# Chlamydomonas reinhardtii CHLRE_08g373100v5, Cytochrome P450

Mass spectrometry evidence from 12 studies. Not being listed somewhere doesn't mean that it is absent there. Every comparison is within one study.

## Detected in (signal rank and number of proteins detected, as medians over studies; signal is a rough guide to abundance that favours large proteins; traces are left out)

cultured cells [rank 890 of 2600 (12 studies, middle half 730 to 1200)]

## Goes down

Chlamydomonas reinhardtii CC-4349 cells grown photoautotrophically | very low CO2 (24 h) vs high CO2, in wild type | 4.2x (n=6)
Chlamydomonas reinhardtii CC-4349 cells grown photoautotrophically | very low CO2 (24 h) vs high CO2, in CP12 deletion mutant | 2.6x (n=6)